Histone H1 (hH1), Neurospora crassa

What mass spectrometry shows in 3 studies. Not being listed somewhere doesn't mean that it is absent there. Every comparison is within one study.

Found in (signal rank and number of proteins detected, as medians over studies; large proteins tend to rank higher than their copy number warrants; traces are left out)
- cultured cells  no. 460 of 3200 (2 studies, 390 to 520)
- mycelium  no. 740 of 3600 (1 study)
- conidia  no. 840 of 3600 (1 study)